**Mus musculus Fatty-acid amide hydrolase 1 (Faah)**

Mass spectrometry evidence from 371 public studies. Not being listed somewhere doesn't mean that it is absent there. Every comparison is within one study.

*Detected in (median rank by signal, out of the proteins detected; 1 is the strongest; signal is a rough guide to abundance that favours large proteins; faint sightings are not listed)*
- MIN6 cells	rank 870 of 8300 (1 study)
- sperm	rank 670 of 4600 (2 studies, 470 to 870)
- intestinal villus	rank 340 of 1000 (1 study)
- small intestine epithelium	rank 720 of 4200 (2 studies, 560 to 880)
- lacrimal gland	rank 460 of 1500 (1 study)
- oocytes and preimplantation embryos	rank 700 of 2600 (1 study)
- liver	rank 1000 of 4800 (86 studies, middle half 770 to 1200)
- germinal vesicle oocytes	rank 920 of 3800 (2 studies, 900 to 940)
- hepatocytes	rank 990 of 3900 (5 studies, 520 to 2000)
- marginal zone B cells	rank 1100 of 4900 (1 study)
- splenic marginal zone B cells	rank 1100 of 4900 (1 study)
- dentate gyrus	rank 990 of 3800 (2 studies, 650 to 1300)
- primary hepatocytes	rank 1200 of 4900 (2 studies, 1100 to 1200)
- 2-cell embryo	rank 710 of 1800 (2 studies, 560 to 870)
- corpus callosum	rank 1200 of 5100 (2 studies, 1000 to 1400)
- hippocampal CA pyramidal cell layer	rank 1100 of 3800 (1 study)
- cortex	rank 1300 of 5400 (2 studies, 1000 to 1600)
- 8-cell embryo	rank 870 of 2400 (3 studies, 840 to 2000)
- small intestine	rank 1500 of 6900 (1 study)
- 4-cell embryo	rank 820 of 2000 (3 studies, 730 to 1700)
- jejunum	rank 1200 of 4500 (4 studies, 760 to 1900)
- hippocampus	rank 1200 of 4500 (37 studies, middle half 1100 to 1400)
- full-grown oocytes	rank 1100 of 3800 (2 studies, 870 to 1400)
- mixed forebrain culture	rank 1100 of 3300 (1 study)
- pancreatic islets	rank 1700 of 7200 (4 studies, 1100 to 2100)
- prefrontal cortex	rank 1500 of 5600 (4 studies, 630 to 2400)
- 1-cell embryo	rank 930 of 2000 (2 studies, 910 to 960)
- thalamus	rank 2000 of 8800 (1 study)
- gastric epithelial cells	rank 1400 of 4400 (1 study)
- oocytes	rank 1300 of 3600 (3 studies, 710 to 1300)
- intestinal organoids	rank 1500 of 4600 (3 studies, 970 to 1700)
- cerebral cortex	rank 1800 of 6500 (10 studies, middle half 1300 to 2300)
- dentate gyrus granule cell layer	rank 1400 of 3700 (1 study)
- ileum	rank 1800 of 6100 (1 study)
- intestine	rank 2100 of 7600 (3 studies, 1000 to 2600)
- naive CD4+ T cells	rank 1400 of 3500 (4 studies, 590 to 1600)
- blastocyst	rank 1500 of 4200 (3 studies, 1300 to 3100)
- metaphase II oocytes	rank 980 of 1600 (1 study)
- MII oocytes	rank 1800 of 5200 (3 studies, 820 to 3600)
- Th17 cells	rank 1700 of 4600 (2 studies, 1600 to 1800)
- mini-oocytes	rank 2000 of 6000 (1 study)
- kidney tubules	rank 2000 of 6100 (2 studies, 1900 to 2200)
- liver-recruited macrophages	rank 1800 of 4600 (1 study)
- brain	rank 2000 of 5600 (37 studies, middle half 1600 to 2500)
- submandibular gland	rank 1600 of 3900 (1 study)
- morula	rank 1600 of 3500 (2 studies, 990 to 2100)
- forebrain excitatory neurons	rank 1900 of 4700 (1 study)
- colon epithelial cells	rank 2200 of 5800 (4 studies, 1500 to 2800)
- kidney	rank 2000 of 5100 (23 studies, middle half 1600 to 2600)
- round spermatids	rank 2200 of 6100 (2 studies, 2100 to 2400)
- frontal cortex	rank 2100 of 5400 (2 studies, 1500 to 2700)
- hippocampal neurons	rank 2500 of 7300 (2 studies, 1800 to 3200)
- cultured hippocampal neurons	rank 1900 of 4400 (1 study)
- hippocampal slice culture	rank 1200 of 1800 (1 study)
- cerebellum	rank 2400 of 6600 (5 studies, 1900 to 4100)
- testis	rank 2400 of 5900 (5 studies, 1700 to 3900)
- alveolar type 2 cells	rank 1900 of 3700 (1 study)
- intestinal epithelial cells	rank 2700 of 7300 (1 study)
- medial prefrontal cortex	rank 1500 of 2400 (1 study)
- nucleus accumbens	rank 2300 of 5400 (1 study)
- T-cell blasts	rank 2100 of 4100 (1 study)
- lymph node T cells	rank 2700 of 7000 (1 study)
- pancreas	rank 2800 of 7400 (2 studies, 2600 to 3000)
- sublingual gland	rank 2000 of 3900 (1 study)
- colon epithelium (Mus musculus with Citrobacter rodentium)	rank 2600 of 6300 (1 study)
- striatum	rank 2600 of 6100 (6 studies, 2100 to 5000)
- proximal colon	rank 2600 of 5900 (1 study)
- olfactory bulb	rank 2100 of 3600 (3 studies, 1900 to 2100)
- lung	rank 2700 of 6300 (13 studies, middle half 2300 to 3200)
- naive CD8+ T cells	rank 2400 of 4700 (2 studies, 2200 to 2500)
- LM3 cells	rank 2600 of 5800 (1 study)
- hippocampal graft (Homo sapiens with Mus musculus)	rank 3000 of 7600 (1 study)
- late 2-cell embryo	rank 2500 of 5200 (2 studies, 1600 to 3400)
- primary neurons	rank 3400 of 9200 (1 study)
- T cells	rank 2800 of 6100 (3 studies, 1500 to 3100)
- CD4+ T cells	rank 2900 of 6600 (8 studies, middle half 1700 to 3500)
- quadriceps muscle	rank 2300 of 4000 (1 study)
- dorsal root ganglion	rank 3300 of 7900 (3 studies, 2000 to 3900)
- epididymal white adipose tissue	rank 2500 of 4400 (1 study)
- activated CD4+ T cells	rank 2500 of 4600 (2 studies, 2000 to 3000)
- skin	rank 2800 of 5400 (2 studies, 1800 to 3800)
- distal colon	rank 2900 of 6000 (1 study)
- blood basophils	rank 2300 of 3700 (1 study)
- cecum	rank 2500 of 4200 (1 study)
- hypothalamus	rank 3200 of 7100 (2 studies, 2500 to 4000)
- cytotoxic T cells	rank 3200 of 6700 (4 studies, 2700 to 3300)
- γδT17 cells	rank 3100 of 6100 (1 study)
- Y1 cells	rank 2300 of 3400 (1 study)
- cortical neurons	rank 2900 of 5500 (6 studies, 1500 to 3700)
- CD8+ T cells	rank 3300 of 6700 (11 studies, middle half 2600 to 3700)
- cortical neurons (Mus musculus with West Nile virus)	rank 2800 of 4800 (1 study)
- neural retina	rank 3200 of 6200 (2 studies, 2500 to 3900)
- spleen	rank 3800 of 8100 (5 studies, 1700 to 4500)
- midbrain	rank 3000 of 5100 (1 study)
- colon	rank 3900 of 8200 (4 studies, 2500 to 4300)
- sciatic nerve	rank 3500 of 6700 (4 studies, 1600 to 4100)
- retina	rank 3200 of 5300 (6 studies, 1700 to 4600)
- forebrain	rank 3800 of 7600 (1 study)
- stomach	rank 3900 of 7700 (3 studies, 3200 to 4200)
- activated splenocytes	rank 3200 of 5000 (1 study)
- thymus	rank 3900 of 7800 (3 studies, 2200 to 4300)
- Paneth cells	rank 3100 of 4600 (1 study)
- brain endothelial cells	rank 3600 of 6400 (2 studies, 3600 to 3700)
- Paneth cells (Mus musculus with Salmonella enterica)	rank 3100 of 4600 (1 study)
- spermatogonia	rank 4000 of 7300 (1 study)
- lung tumor	rank 3300 of 5000 (2 studies, 2800 to 3800)
- spermatocytes	rank 4000 of 7000 (1 study)
- paw skin	rank 4000 of 6900 (2 studies, 3600 to 4500)
- Hepa 1-6 cells	rank 4300 of 7800 (1 study)
- Th2 cells	rank 4200 of 7200 (2 studies, 3600 to 4800)
- large intestine	rank 4400 of 7300 (1 study)
- pancreatic cancer cells	rank 4700 of 7100 (1 study)
- B cells	rank 4600 of 6800 (2 studies, 4000 to 5200)
- spinal cord stem cell cultures	rank 5000 of 7700 (1 study)
- ML-1 cells	rank 4800 of 7000 (1 study)
- glomeruli	rank 6500 of 9700 (1 study)

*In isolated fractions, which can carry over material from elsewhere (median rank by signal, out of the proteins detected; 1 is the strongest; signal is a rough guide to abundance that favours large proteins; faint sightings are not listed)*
- intestine, integral membranes	rank 150 of 1900 (1 study)
- liver, cytoplasm	rank 340 of 6600 (1 study)
- kidney, integral membranes	rank 300 of 1700 (1 study)
- lung, extracellular vesicles	rank 380 of 2600 (1 study)
- hippocampus, autophagic vesicles	rank 380 of 1800 (1 study)
- brain, synaptic vesicles	rank 550 of 3100 (1 study)
- hippocampus, FACS-sorted mossy fiber synaptosomes	rank 520 of 2400 (1 study)
- hippocampus, synaptosomes	rank 730 of 4800 (3 studies, 630 to 920)
- liver, mitochondria	rank 520 of 2400 (3 studies, 330 to 640)
- kidney, extracted fraction	rank 520 of 2300 (1 study)
- primary hepatocytes, insoluble fraction	rank 510 of 2200 (1 study)
- forebrain, integral membranes	rank 490 of 1900 (1 study)
- brain, membranes	rank 720 of 4300 (2 studies, 700 to 740)
- lung, integral membranes	rank 550 of 2200 (1 study)
- T-cell blasts, exosomes	rank 720 of 3500 (1 study)
- liver, membranes	rank 750 of 3500 (1 study)
- hippocampus, synaptic membranes	rank 700 of 2900 (1 study)
- striatum, synaptic membranes	rank 720 of 3000 (1 study)
- prefrontal cortex, synaptic membranes	rank 790 of 3100 (1 study)
- cortical neuron neurites, neurites	rank 1000 of 4500 (1 study)
- cerebral cortex, synaptosomes	rank 1200 of 6400 (2 studies, 960 to 1500)
- cortical neuron soma, soma	rank 1200 of 5800 (1 study)
- hippocampus, cytosol	rank 1500 of 7800 (1 study)
- cerebral cortex, synaptoneurosomes	rank 1800 of 8600 (1 study)
- striatum, synaptosomes	rank 1800 of 7800 (1 study)
- cerebral cortex, cytosol	rank 2000 of 8200 (1 study)
- mesothelial cells, membranes	rank 1700 of 6000 (1 study)

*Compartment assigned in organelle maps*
- endoplasmic reticulum and golgi apparatus	E14TG2a cells

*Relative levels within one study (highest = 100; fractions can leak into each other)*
- liver 100, kidney 32, brain 25
- intestinal villus 100, intestinal crypt (Paneth cell-enriched) 22
- kidney 100, lung 38, spleen 24, thymus 17
- late 2-cell embryo 100, late 1-cell embryo 94, 4-cell embryo 90, MII oocytes 90, down to blastocyst 45
- hippocampus 100, cerebral cortex 68, cerebellum 28
- liver 100, kidney 39, brain 32
- liver 100, brain 56, kidney 39, lung 27, down to small intestine 12
- hippocampus 100, frontal cortex 74, septum 58, olfactory bulb 45, down to striatum 34
- fractions of 4T1 cells: 2800 g pellet 100, blebbisomes 50, motile vesicles 33, large extracellular vesicles 28, down to small extracellular vesicles 2

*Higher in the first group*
- membrane fraction of bone marrow cells from INR leukemic mice co-cultured with bone marrow endothelial cells; Compound 27 Elovl1 inhibitor (7 days) vs vehicle: 1.9x (n=3)
- brain of C57BL/6J mice; 4 weeks vs 1 week of age: 2.2x (n=9)
- mouse EPP2 pancreatic cancer cells with doxycycline-induced Cas9; Elp3 knockout vs control, both DMSO: quantified only in Elp3 KO DMSO (n=5)
- mouse EPP2 pancreatic cancer cells with doxycycline-induced Cas9; Elp3 knockout vs control, both with 50 nM rapamycin: 3.2x (n=5)
- mini-gut organoids grown from mouse Lgr5+ intestinal stem cells in Matrigel; differentiated enterocyte-like state (Wnt inhibition with IWP-2) vs crypt-like state (Wnt stimulation with CHIR99021): 2.5x (n=3)
- mini-gut organoids grown in Matrigel from mouse Lgr5+ intestinal stem cells; differentiated (Wnt inhibition, IWP-2) vs crypt-like (Wnt stimulation, CHIR99021): 2.5x (n=3)
- small intestinal organoids from VillinCreER T2 Cdk8 flox/flox Cdk19 knockout mice; 4-OHT-induced Cdk8 deletion (Cdk8/19 knockout) vs ethanol vehicle: 1.5x (n=3)
- kidney of C57BL/6J mice; 4 weeks vs 1 week of age: 2.2x (n=10)
- liver of male C57BL/6 mice; NPLC0393 vs no NPLC0393, both with CCl4: 1.4x (n=3)
- cultured primary mouse mast cells; IgE and IL-33 vs untreated: 2.4x (n=4)
- cultured primary mouse mast cells; IL-4 and IL-33 vs untreated: 1.7x (n=4)
- cultured primary mouse mast cells; IgE, IL-4 and IL-33 vs untreated: 2.4x (n=4)
- oocytes isolated from mouse ovaries; postnatal day 5 vs day 2: 8.2x (n=6)
- oocytes isolated from mouse ovaries; postnatal day 15 vs day 10: 1.6x (n=6)
- primary hepatocytes isolated from liver of adult male C57BL/6NTac mice and 2D-cultured vs liver of adult male C57BL/6NTac mice; 24 h 2D culture of primary hepatocytes vs whole liver: 3.1x (n=8)

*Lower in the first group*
- primary B cells from mouse lymph nodes, activated in culture; LPS + IL-4 stimulation vs naive: 3.3x (n=3)
- primary B cells from mouse lymph nodes; activated vs naive: 12x (n=3)
- CD19+ B cells sorted from lymph nodes of adult C57BL/6 mice; LPS and IL-4 (24 h) vs naive: 2.9x (n=3)
- B cells purified from lymph nodes of adult C57BL/6 mice; anti-CD40 (40 h) vs naive: 1.8x (n=3)
- B cells purified from lymph nodes of adult C57BL/6 mice; anti-CD40 + IL-4 (40 h) vs naive: 4.4x (n=3)
- B cells purified from lymph nodes of adult C57BL/6 mice; anti-IgM (40 h) vs naive: 6.9x (n=3)
- B cells purified from lymph nodes of adult C57BL/6 mice; anti-IgM + anti-CD40 (40 h) vs naive: 6.8x (n=3); this study has 2 more such comparisons
- blastocysts from C57BL/6J female x PWK/PhJ male mice, cultured in vitro from 8-cell embryos vs full-grown oocytes of C57BL/6J female mice; blastocyst vs full-grown oocyte: 2.4x (n=2)
- CD8+ T cells from wild-type mice; CD3/CD28 stimulation for 48 h vs not stimulated, Foxk1 knockout: 1.7x (n=4)
- distal colon of mice; treated vs untreated: 1.6x (n=8)
- duodenum of adult MCPT5WT x ST2f/f littermate control mice; Hpb infection (day 14) vs naive, in control mice: 1.7x (n=4)
- kidney of adult mice; unilateral ureteral obstruction vs sham operation: 3.1x (n=5)
- liver of C57BL/6N-background mice; Apc/Smad4 intestinal cancer cachexia vs wild-type littermates, females: 1.3x (n=2)
- liver of BALB/c nude mice; SEKI melanoma xenograft cachexia vs tumour-free controls, females: 1.4x (n=2)
- liver of male C57BL/6 mice; CCl4 vs olive oil control: 1.4x (n=3)
- liver of mice; liver-specific Lonp1 knockout vs wild type: 1.6x (n=3)
- lung tissue of mice; bleomycin vs saline, in Vcan heterozygous mice: 1.6x (n=3)
- lung of adult C57BL/6J mice; bleomycin (21 days) vs PBS, in wild type: 1.3x (n=3)
- oocyte-like cells (mini-oocytes) induced in culture from mouse embryonic stem cells vs fully grown oocytes collected from ovaries of mice; 4F mini-oocytes (day 21) vs in vivo fully grown oocytes: 1.5x (n=3)
- oocyte-like cells (mini-oocytes) induced in culture from mouse embryonic stem cells vs fully grown oocytes collected from ovaries of mice; 8F mini-oocytes (day 21) vs in vivo fully grown oocytes: 1.5x (n=3)
- sciatic nerve of C57BL/6J mice; 14-week-old vs 4-week-old females: 2x (n=3)
- sciatic nerve of 4-week-old male mice; spared nerve injury vs sham surgery, 14 days after: 1.8x (n=6)
- back skin of adult mice; imiquimod with vehicle gel vs vehicle gel only: 1.7x (n=6)
- testis of six-week-old male C57 mice; NHWD870 (4 mg/kg, 3 weeks) vs untreated: 1.5x (n=3)

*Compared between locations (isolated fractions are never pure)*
- extracellular vesicles from mouse 4T1 breast cancer cells; MoVes vs small EVs: 12x higher (n=3)
- Mus musculus; isolated brain endothelial cells vs full brain tissue: 4.3x lower (n=4)
- Mus musculus synaptic membranes; cerebellum vs hippocampus, males: 2.3x lower (n=4)
- Mus musculus; cerebellum vs frontal cortex: 1.8x lower (n=8)
- Mus musculus; cTECs vs mTECs: 2.7x lower (n=3)
- laser-capture microdissected regions of mouse small intestine; crypt region (Paneth cell-enriched) vs villi: 4.3x lower (n=3)
- Mus musculus nuclear extract; kidney vs liver, ZT4: 4.1x lower (n=3)
- Mus musculus nuclear extract; kidney vs liver, ZT7: 3.4x lower (n=3)
- hepatocytes sorted by CD73 and E-cadherin from mouse liver; lobule layer 8 vs lobule layer 1: 1.6x lower (n=5)
- Mus musculus; liver vs brain: 4x higher (n=2)
- Mus musculus liver; pericentric heterochromatin vs whole nuclei, liver: 21x lower (n=3)
- Mus musculus; liver vs brain: 3.1x higher (n=2)
- Mus musculus; lung vs kidney: 3.1x lower (n=3)
- Mus musculus membranes; lung vs liver: 6.4x lower (n=3)
- Mus musculus nuclear extract; lung vs liver, ZT7: 3.2x lower (n=3)
- Mus musculus nuclear extract; lung vs liver, ZT10: 6.4x lower (n=3)
- Mus musculus; epithelial cell-enriched fraction vs whole jejunum tissue: 2.1x higher (n=9)
- Mus musculus T-cell blasts; exosomes vs parental cell lysate: 12x higher (n=3)
- Mus musculus; thymus vs spleen: 1.5x lower (n=3)